ATP6AP2 Renin receptor in Sus scrofa

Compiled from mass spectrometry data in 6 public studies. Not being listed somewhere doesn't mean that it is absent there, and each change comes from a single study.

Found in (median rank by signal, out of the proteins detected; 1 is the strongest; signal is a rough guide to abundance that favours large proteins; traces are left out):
  cerebrospinal fluid [#300 of 740 (1 study)]
  anterior pituitary cells [#1700 of 6400 (1 study)]
  pancreatic ductal organoids [#2400 of 8300 (1 study)]
  pituitary gland [#2100 of 6400 (1 study)]
  granulosa cells [#2100 of 3100 (1 study)]
  cerebral cortex [#2500 of 4600 (1 study)]
  caudate nucleus [#2800 of 5100 (1 study)]
  liver [#3000 of 5600 (1 study)]